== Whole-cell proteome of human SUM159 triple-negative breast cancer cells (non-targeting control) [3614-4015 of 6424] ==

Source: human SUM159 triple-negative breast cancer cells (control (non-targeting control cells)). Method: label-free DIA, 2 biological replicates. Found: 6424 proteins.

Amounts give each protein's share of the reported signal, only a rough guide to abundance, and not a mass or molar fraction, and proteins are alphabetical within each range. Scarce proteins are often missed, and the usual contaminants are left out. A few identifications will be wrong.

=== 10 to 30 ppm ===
gene name	protein
AARS2	Alanine--tRNA ligase, mitochondrial
ADAT2	tRNA-specific adenosine deaminase 2
ADGRL3	Adhesion G protein-coupled receptor L3
ADO	2-aminoethanethiol dioxygenase
AFAP1	Actin filament-associated protein 1
AFF4	AF4/FMR2 family member 4
AGL	Glycogen debranching enzyme
AGPAT4	1-acyl-sn-glycerol-3-phosphate acyltransferase delta
AK3	GTP:AMP phosphotransferase AK3, mitochondrial
AKT2	RAC-beta serine/threonine-protein kinase
ALKBH5	RNA demethylase ALKBH5
ANKFY1	Rabankyrin-5
ANKRD13A	Ankyrin repeat domain-containing protein 13A
ANKRD54	Ankyrin repeat domain-containing protein 54
APAF1	Apoptotic protease-activating factor 1
APP	Amyloid-beta precursor protein
ARID4B	AT-rich interactive domain-containing protein 4B
ASPSCR1	Tether containing UBX domain for GLUT4
ASXL2	Putative Polycomb group protein ASXL2
ATF1	Cyclic AMP-dependent transcription factor ATF-1
ATG101	Autophagy-related protein 101
ATP2C1	Calcium-transporting ATPase type 2C member 1
ATP6V0A2	V-type proton ATPase 116 kDa subunit a 2
AUP1	Lipid droplet-regulating VLDL assembly factor AUP1
AXL	Tyrosine-protein kinase receptor UFO
B3GALT6	Beta-1,3-galactosyltransferase 6
BAP1	Ubiquitin carboxyl-terminal hydrolase BAP1
BARGIN/SH3BP1	Bargin
BCAT2	Branched-chain-amino-acid aminotransferase, mitochondrial
BICRA	BRD4-interacting chromatin-remodeling complex-associated protein
BLM	RecQ-like DNA helicase BLM
BLOC1S1	Biogenesis of lysosome-related organelles complex 1 subunit 1
BLOC1S4	Biogenesis of lysosome-related organelles complex 1 subunit 4
BLOC1S5	Biogenesis of lysosome-related organelles complex 1 subunit 5
BOLA1	BolA-like protein 1
BORCS6	BLOC-1-related complex subunit 6
BPGM	Bisphosphoglycerate mutase
BPNT2	Golgi-resident adenosine 3',5'-bisphosphate 3'-phosphatase
BPTF	Nucleosome-remodeling factor subunit BPTF
BRAF	Serine/threonine-protein kinase B-raf
BSDC1	BSD domain-containing protein 1
C2orf49	Ashwin
CACTIN	Splicing factor Cactin
CACUL1	CDK2-associated and cullin domain-containing protein 1
CAMKK2	Calcium/calmodulin-dependent protein kinase kinase 2
CAMSAP1	Calmodulin-regulated spectrin-associated protein 1
CAPG	Macrophage-capping protein
CAPN7	Calpain-7
CBX4	E3 SUMO-protein ligase CBX4
CC2D1B	Coiled-coil and C2 domain-containing protein 1B
CCDC12	Coiled-coil domain-containing protein 12
CCDC174	Coiled-coil domain-containing protein 174
CCNB2	G2/mitotic-specific cyclin-B2
CCNT1	Cyclin-T1
CEP55	Centrosomal protein of 55 kDa
CERT1	Ceramide transfer protein
CIAO3	Cytosolic iron-sulfur assembly component 3
CNOT10	CCR4-NOT transcription complex subunit 10
CNOT11	CCR4-NOT transcription complex subunit 11
CNOT6L	CCR4-NOT transcription complex subunit 6-like
CNP	2',3'-cyclic-nucleotide 3'-phosphodiesterase
CNTNAP1	Contactin-associated protein 1
COG2	Conserved oligomeric Golgi complex subunit 2
COG8	Conserved oligomeric Golgi complex subunit 8
COL6A3	Collagen alpha-3(VI) chain
COMMD3	COMM domain-containing protein 3
COMMD6	COMM domain-containing protein 6
COMMD7	COMM domain-containing protein 7
COX7A2L	Cytochrome c oxidase subunit 7A2-like, mitochondrial
CPEB4	Cytoplasmic polyadenylation element-binding protein 4
CPNE8	Copine-8
CRYZL1	Quinone oxidoreductase-like protein 1
DARS2	Aspartate--tRNA ligase, mitochondrial
DCAF6	DDB1- and CUL4-associated factor 6
DCAKD	Dephospho-CoA kinase domain-containing protein
DDAH1	N(G),N(G)-dimethylarginine dimethylaminohydrolase 1
DDHD2	Triacylglycerol hydrolase DDHD2
DENR	Density-regulated protein
DHDDS	Dehydrodolichyl diphosphate synthase complex subunit DHDDS
DHRS1	Dehydrogenase/reductase SDR family member 1
DIP2B	Disco-interacting protein 2 homolog B
DOCK10	Dedicator of cytokinesis protein 10
DUS2	tRNA-dihydrouridine(20) synthase [NAD(P)+]-like
EAF1	ELL-associated factor 1
EARS2	Nondiscriminating glutamyl-tRNA synthetase EARS2, mitochondrial
EDEM3	ER degradation-enhancing alpha-mannosidase-like protein 3
EFL1	Elongation factor-like GTPase 1
EGLN1	Egl nine homolog 1
EIF4ENIF1	Eukaryotic translation initiation factor 4E transporter
ELMOD2	ELMO domain-containing protein 2
ELP6	Elongator complex protein 6
EMC9	ER membrane protein complex subunit 9
EMSY	BRCA2-interacting transcriptional repressor EMSY
ENGASE	Cytosolic endo-beta-N-acetylglucosaminidase
EOGT	EGF domain-specific O-linked N-acetylglucosamine transferase
EPM2AIP1	EPM2A-interacting protein 1
ERAL1	GTPase Era, mitochondrial
ERCC5	DNA excision repair protein ERCC-5
ERCC6	DNA excision repair protein ERCC-6
ERLEC1	Endoplasmic reticulum lectin 1
EXOC6B	Exocyst complex component 6B
FAM120B	Constitutive coactivator of peroxisome proliferator-activated receptor gamma
FAM177A1	Protein FAM177A1
FAM20B	Glycosaminoglycan xylosylkinase
FAM76A	Protein FAM76A
FASTKD2	FAST kinase domain-containing protein 2, mitochondrial
FBLIM1	Filamin-binding LIM protein 1
FBXO45	F-box/SPRY domain-containing protein 1
FBXO9	F-box only protein 9
FDFT1	Squalene synthase
FIBP	Acidic fibroblast growth factor intracellular-binding protein
FMNL1	Formin-like protein 1
FNDC3A	Fibronectin type-III domain-containing protein 3A
FRA10AC1	Protein FRA10AC1
FSAF1	40S small subunit processome assembly factor 1
FTSJ1	tRNA (cytidine(32)/guanosine(34)-2'-O)-methyltransferase
FYCO1	FYVE and coiled-coil domain-containing protein 1
GLT8D1	Glycosyltransferase 8 domain-containing protein 1
GMEB1	Glucocorticoid modulatory element-binding protein 1
GNPAT	Dihydroxyacetone phosphate acyltransferase
GOLGA1	Golgin subfamily A member 1
GOLPH3	Golgi phosphoprotein 3
GON4L	GON-4-like protein
GPATCH1	G patch domain-containing protein 1
GPATCH8	G patch domain-containing protein 8
GPN1	GPN-loop GTPase 1
GRSF1	G-rich sequence factor 1
GTF2H1	General transcription factor IIH subunit 1
H2BC11/H2BC17/H2BC3/…	Histone H2B type 1-J
H6PD	GDH/6PGL endoplasmic bifunctional protein
HARS2	Histidine--tRNA ligase, mitochondrial
HAUS5	HAUS augmin-like complex subunit 5
HEATR6	HEAT repeat-containing protein 6
HECTD3	E3 ubiquitin-protein ligase HECTD3
HELZ	Probable helicase with zinc finger domain
HGH1	Protein HGH1 homolog
HLTF	Helicase-like transcription factor
HMOX2	Heme oxygenase 2
HPSE	Heparanase
HSD17B8	(3R)-3-hydroxyacyl-CoA dehydrogenase
HSF1	Heat shock factor protein 1
HSPA12A	Heat shock 70 kDa protein 12A
HSPA14	Heat shock 70 kDa protein 14
HSPB8	Heat shock protein beta-8
HYPK	Huntingtin-interacting protein K
IAH1	Isoamyl acetate-hydrolyzing esterase 1 homolog
IKBKG	NF-kappa-B essential modulator
IL1RAP	Interleukin-1 receptor accessory protein
IMPACT	Protein IMPACT
INO80	Chromatin-remodeling ATPase INO80
INTS15	Integrator complex subunit 15
IQGAP3	Ras GTPase-activating-like protein IQGAP3
IRAK1	Interleukin-1 receptor-associated kinase 1
IRF2	Interferon regulatory factor 2
KCTD5	BTB/POZ domain-containing protein KCTD5
KIF1C	Kinesin-like protein KIF1C
KIF3A	Kinesin-like protein KIF3A
KLF5	Krueppel-like factor 5
KLHL42	Kelch-like protein 42
KMT2A	Histone-lysine N-methyltransferase 2A
LACTB2	Endoribonuclease LACTB2
LCLAT1	Lysocardiolipin acyltransferase 1
LDLR	Low-density lipoprotein receptor
LEMD2	LEM domain-containing protein 2
LLGL1	Lethal(2) giant larvae protein homolog 1
LMAN2L	VIP36-like protein
LMCD1	LIM and cysteine-rich domains protein 1
LNPK	Endoplasmic reticulum junction formation protein lunapark
LRRC57	Leucine-rich repeat-containing protein 57
LRSAM1	E3 ubiquitin-protein ligase LRSAM1
LYAR	Cell growth-regulating nucleolar protein
LYPLAL1	Lysophospholipase-like protein 1
MAEA	E3 ubiquitin-protein transferase MAEA
MAFG	Transcription factor MafG
MAFK	Transcription factor MafK
MAGT1	Dolichyl-diphosphooligosaccharide--protein glycosyltransferase subunit MAGT1
MAPK14	Mitogen-activated protein kinase 14
MAVS	Mitochondrial antiviral-signaling protein
MBD1	Methyl-CpG-binding domain protein 1
MBOAT7	Membrane-bound acylglycerophosphatidylinositol O-acyltransferase MBOAT7
MCRS1	Microspherule protein 1
MEAK7	MTOR-associated protein MEAK7
MED12	Mediator of RNA polymerase II transcription subunit 12
MED18	Mediator of RNA polymerase II transcription subunit 18
MED8	Mediator of RNA polymerase II transcription subunit 8
MET	Hepatocyte growth factor receptor
MGAT1	Alpha-1,3-mannosyl-glycoprotein 2-beta-N-acetylglucosaminyltransferase
MICALL2	MICAL-like protein 2
MIEF1	Mitochondrial dynamics protein MIEF1
MLEC	Malectin
MMUT	Methylmalonyl-CoA mutase, mitochondrial
MNAT1	CDK-activating kinase assembly factor MAT1
MOCS3	Adenylyltransferase and sulfurtransferase MOCS3
MORC2	ATPase MORC2
MPHOSPH6	M-phase phosphoprotein 6
MRGBP	MRG/MORF4L-binding protein
MRM1	rRNA methyltransferase 1, mitochondrial
MRPL23	Large ribosomal subunit protein uL23m
MRPL35	Large ribosomal subunit protein bL35m
MRPL4	Large ribosomal subunit protein uL4m
MRPL9	Large ribosomal subunit protein bL9m
MRPS11	Small ribosomal subunit protein uS11m
MTHFD1L	Monofunctional C1-tetrahydrofolate synthase, mitochondrial
MTMR1	Phosphatidylinositol-3-phosphate phosphatase MTMR1
MTMR9	Myotubularin-related protein 9
MYO1D	Unconventional myosin-Id
NAA16	N-alpha-acetyltransferase 16, NatA auxiliary subunit
NAF1	H/ACA ribonucleoprotein complex non-core subunit NAF1
NANP	N-acylneuraminate-9-phosphatase
NAV2	Neuron navigator 2
NCDN	Neurochondrin
NCOA3	Nuclear receptor coactivator 3
NCS1	Neuronal calcium sensor 1
NDC80	Kinetochore protein NDC80 homolog
NDUFAF4	NADH dehydrogenase [ubiquinone] 1 alpha subcomplex assembly factor 4
NDUFAF7	Protein arginine methyltransferase NDUFAF7, mitochondrial
NEDD1	Protein NEDD1
NEK6	Serine/threonine-protein kinase Nek6
NF1	Neurofibromin
NFAT5	Nuclear factor of activated T-cells 5
NFATC2IP	NFATC2-interacting protein
NFRKB	Nuclear factor related to kappa-B-binding protein
NHSL3	NHS-like protein 3
NOL7	U3 small nucleolar RNA-associated protein NOL7
NOPCHAP1	NOP protein chaperone 1
NOVA2	RNA-binding protein Nova-2
NR1H2	Oxysterols receptor LXR-beta
NSRP1	Nuclear speckle splicing regulatory protein 1
NT5DC2	5'-nucleotidase domain-containing protein 2
NUDT11	Diphosphoinositol polyphosphate phosphohydrolase 3-beta
NUDT19	Acyl-coenzyme A diphosphatase NUDT19
NUFIP1	FMR1-interacting protein NUFIP1
OAS3	2'-5'-oligoadenylate synthase 3
OCRL	Inositol polyphosphate 5-phosphatase OCRL
OSBPL6	Oxysterol-binding protein-related protein 6
P4HA2	Prolyl 4-hydroxylase subunit alpha-2
PARP2	Poly [ADP-ribose] polymerase 2
PCNT	Pericentrin
PDHX	Pyruvate dehydrogenase protein X component, mitochondrial
PDK1	[Pyruvate dehydrogenase (acetyl-transferring)] kinase isozyme 1, mitochondrial
PEX3	Peroxisomal biogenesis factor 3
PGM2L1	Glucose 1,6-bisphosphate synthase
PHACTR4	Phosphatase and actin regulator 4
PHC3	Polyhomeotic-like protein 3
PHF10	PHD finger protein 10
PHF2	Lysine-specific demethylase PHF2
PHLDA1	Pleckstrin homology-like domain family A member 1
PI4KA	Phosphatidylinositol 4-kinase alpha
PITPNA	Phosphatidylinositol transfer protein alpha isoform
PLEKHA1	Pleckstrin homology domain-containing family A member 1
PLEKHG3	Pleckstrin homology domain-containing family G member 3
PMS2	Mismatch repair endonuclease PMS2
PNISR	Arginine/serine-rich protein PNISR
PNO1	RNA-binding protein PNO1
POFUT2	GDP-fucose protein O-fucosyltransferase 2
POGLUT2	Protein O-glucosyltransferase 2
POLRMT	DNA-directed RNA polymerase, mitochondrial
PPM1E	Protein phosphatase 1E
PPP2R5E	Serine/threonine-protein phosphatase 2A 56 kDa regulatory subunit epsilon isoform
PRDM10	PR domain zinc finger protein 10
PRKCI	Protein kinase C iota type
PRKD2	Serine/threonine-protein kinase D2
PRMT6	Protein arginine N-methyltransferase 6
PRPSAP2	Phosphoribosyl pyrophosphate synthase-associated protein 2
PRR14	Proline-rich protein 14
PSMC3IP	Homologous-pairing protein 2 homolog
PTCD3	Small ribosomal subunit protein mS39
PTDSS1	Phosphatidylserine synthase 1
PTGFRN	Prostaglandin F2 receptor negative regulator
PTGR1	Prostaglandin reductase 1
PTX3	Pentraxin-related protein PTX3
PUS3	tRNA pseudouridine(38/39) synthase
QSOX1	Sulfhydryl oxidase 1
R3HDM4	R3H domain-containing protein 4
RAB27A	Ras-related protein Rab-27A
RAB5B	Ras-related protein Rab-5B
RALGAPA2	Ral GTPase-activating protein subunit alpha-2
RAPH1	Ras-associated and pleckstrin homology domains-containing protein 1
RASA3	Ras GTPase-activating protein 3
RAVER2	Ribonucleoprotein PTB-binding 2
RBBP9	Serine hydrolase RBBP9
RBFOX2/RBFOX1	RNA binding protein fox-1 homolog 2
RBSN	Rabenosyn-5
RCC1L	RCC1-like G exchanging factor-like protein
RECQL4	ATP-dependent DNA helicase Q4
RECQL5	ATP-dependent DNA helicase Q5
REPS1	RalBP1-associated Eps domain-containing protein 1
RFK	Riboflavin kinase
RHOB	Rho-related GTP-binding protein RhoB
RINT1	RAD50-interacting protein 1
RIPK2	Receptor-interacting serine/threonine-protein kinase 2
RNASEH1	Ribonuclease H1
RNF25	E3 ubiquitin-protein ligase RNF25
RNF41	E3 ubiquitin-protein ligase NRDP1
RPL34	Large ribosomal subunit protein eL34
RRAGC	Ras-related GTP-binding protein C
RSF1	Remodeling and spacing factor 1
RTF2	Replication termination factor 2
RXRA	Retinoic acid receptor RXR-alpha
S100A2	Protein S100-A2
S100P	Protein S100-P
SACS	Sacsin
SBF1	Myotubularin-related protein 5
SELENOO	Protein adenylyltransferase SelO, mitochondrial
SESN2	Sestrin-2
SETMAR	Histone-lysine N-methyltransferase SETMAR
SETX	Probable helicase senataxin
SHPK	Sedoheptulokinase
SIPA1	Signal-induced proliferation-associated protein 1
SIRT2	NAD-dependent protein deacetylase sirtuin-2
SKA3	Spindle and kinetochore-associated protein 3
SKIC3	Superkiller complex protein 3
SKP2	S-phase kinase-associated protein 2
SLC12A2	Solute carrier family 12 member 2
SLC12A7	Solute carrier family 12 member 7
SLC15A4	Solute carrier family 15 member 4
SLC27A4	Long-chain fatty acid transport protein 4
SLC30A6	Zinc transporter 6
SMARCAD1	SWI/SNF-related matrix-associated actin-dependent regulator of chromatin subfamily A containing DEAD/H box 1
SMG5	Nonsense-mediated mRNA decay factor SMG5
SMPD1	Sphingomyelin phosphodiesterase
SNCA	Alpha-synuclein
SNRPB2	U2 small nuclear ribonucleoprotein B''
SNX17	Sorting nexin-17
SNX29	Sorting nexin-29
SPC25	Kinetochore protein Spc25
SRC	Proto-oncogene tyrosine-protein kinase Src
SRGAP2	SLIT-ROBO Rho GTPase-activating protein 2
STT3A	Dolichyl-diphosphooligosaccharide--protein glycosyltransferase subunit STT3A
STX10	Syntaxin-10
SUCLG1	Succinate--CoA ligase [ADP/GDP-forming] subunit alpha, mitochondrial
SYF2	Pre-mRNA-splicing factor SYF2
SYNJ1	Synaptojanin-1
TACO1	Translational activator of cytochrome c oxidase 1
TADA3	Transcriptional adapter 3
TAF4	Transcription initiation factor TFIID subunit 4
TAOK1	Serine/threonine-protein kinase TAO1
TAP2	Antigen peptide transporter 2
TARBP1	tRNA (guanosine(18)-2'-O)-methyltransferase TARBP1
TARS2	Threonine--tRNA ligase, mitochondrial
TASP1	Threonine aspartase 1
TBC1D4	TBC1 domain family member 4
TBCEL	Tubulin-specific chaperone cofactor E-like protein
TECPR2	Tectonin beta-propeller repeat-containing protein 2
TERF2IP	Telomeric repeat-binding factor 2-interacting protein 1
TFB1M	Dimethyladenosine transferase 1, mitochondrial
TIMELESS	Protein timeless homolog
TJAP1	Tight junction-associated protein 1
TLK2	Serine/threonine-protein kinase tousled-like 2
TMEM106B	Transmembrane protein 106B
TMEM126A	Transmembrane protein 126A
TMEM263	Transmembrane protein 263
TMX4	Thioredoxin-related transmembrane protein 4
TOP3B	DNA topoisomerase 3-beta-1
TRAF2	TNF receptor-associated factor 2
TRAPPC4	Trafficking protein particle complex subunit 4
TRAPPC6B	Trafficking protein particle complex subunit 6B
TRIAP1	TP53-regulated inhibitor of apoptosis 1
TRIM14	Tripartite motif-containing protein 14
TRIM3	Tripartite motif-containing protein 3
TRIOBP	TRIO and F-actin-binding protein
TSC22D2	TSC22 domain family protein 2
TSEN2	tRNA-splicing endonuclease subunit Sen2
TSG101	Tumor susceptibility gene 101 protein
TTC38	Tetratricopeptide repeat protein 38
TTF1	Transcription termination factor 1
TUBE1	Tubulin epsilon chain
TUSC3	Dolichyl-diphosphooligosaccharide--protein glycosyltransferase subunit TUSC3
TUT1	Speckle targeted PIP5K1A-regulated poly(A) polymerase
TXNL1	Thioredoxin-like protein 1
TYMS	Thymidylate synthase
TYW3	tRNA wybutosine-synthesizing protein 3 homolog
UAP1L1	UDP-N-acetylhexosamine pyrophosphorylase-like protein 1
UBAP2	Ubiquitin-associated protein 2
UBL7	Ubiquitin-like protein 7
UBN1	Ubinuclein-1
UBR1	E3 ubiquitin-protein ligase UBR1
UBR2	E3 ubiquitin-protein ligase UBR2
UCKL1	Uridine-cytidine kinase-like 1
UEVLD	Ubiquitin-conjugating enzyme E2 variant 3
UQCC1	Ubiquinol-cytochrome c reductase complex assembly factor 1
USF2	Upstream stimulatory factor 2
USP32	Ubiquitin carboxyl-terminal hydrolase 32
USP42	Ubiquitin carboxyl-terminal hydrolase 42
VPS33A	Vacuolar protein sorting-associated protein 33A
VPS33B	Vacuolar protein sorting-associated protein 33B
VPS37A	Vacuolar protein sorting-associated protein 37A
VPS53	Vacuolar protein sorting-associated protein 53 homolog
WAPL	Wings apart-like protein homolog
WASF1	Actin-binding protein WASF1
WDR20	WD repeat-containing protein 20
WRN	Bifunctional 3'-5' exonuclease/ATP-dependent helicase WRN
ZC3H7A	Zinc finger CCCH domain-containing protein 7A
ZDHHC13	Palmitoyltransferase ZDHHC13
ZFHX3	Zinc finger homeobox protein 3
ZFYVE19	Abscission/NoCut checkpoint regulator
ZMIZ1	Zinc finger MIZ domain-containing protein 1
ZNF318	Zinc finger protein 318
ZNF451	E3 SUMO-protein ligase ZNF451
ZNF8	Zinc finger protein 8
ZNHIT6	Box C/D snoRNA protein 1
ZWINT	Outer kinetochore KNL1 complex subunit ZWINT